**Drosophila melanogaster dnc (3',5'-cyclic-AMP phosphodiesterase, isoform I) [Q9W4T4]**

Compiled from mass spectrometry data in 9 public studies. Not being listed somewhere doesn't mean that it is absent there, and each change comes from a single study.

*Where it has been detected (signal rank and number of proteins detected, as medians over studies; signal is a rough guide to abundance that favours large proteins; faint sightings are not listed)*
• head	no. 810 of 4600 (4 studies, 540 to 1800)
• prepupa	no. 3000 of 6900 (1 study)
• larva	no. 2800 of 5100 (2 studies)

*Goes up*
• dissected guts of adult male Drosophila melanogaster | P. entomophila infection (6 h) vs uninfected | 1.7-fold (n=5)
• dissected guts of adult male Drosophila melanogaster | P. entomophila infection (16 h) vs uninfected | 1.7-fold (n=5)
• dissected guts of adult female Drosophila melanogaster | P. entomophila infection (16 h) vs uninfected | 1.5-fold (n=5)
• indirect flight muscles of adult Drosophila melanogaster | salm knockdown vs wild type | 4.9-fold (n=2)

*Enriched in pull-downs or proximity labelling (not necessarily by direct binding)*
• anti-GFP pull-downs from salivary glands of third instar Drosophila melanogaster larvae | MIM-Emerald pull-down vs yw control pull-down | 4.8-fold (n=4)

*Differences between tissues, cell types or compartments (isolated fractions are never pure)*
• Drosophila melanogaster | jump muscle vs flight muscle | 3.9-fold higher (n=2)